## OXR1 Oxidation resistance protein 1, Bos taurus [A5PKL1]

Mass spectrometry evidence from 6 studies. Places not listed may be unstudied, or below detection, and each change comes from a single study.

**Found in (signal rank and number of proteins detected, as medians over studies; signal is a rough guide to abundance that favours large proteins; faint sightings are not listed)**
  cerebral cortex — rank 570 of 1200 (1 study)
  arcuate nucleus — rank 1200 of 4300 (1 study)
  vitreous humor — rank 810 of 1200 (1 study)
  submandibular gland — rank 1900 of 3100 (1 study)
  testis — rank 2700 of 4400 (1 study)

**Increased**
  primary bovine myoblast lines derived from skeletal muscle and expanded in culture; conventional differentiation medium vs undifferentiated myoblasts in myoblast medium: 1.8-fold (n=2)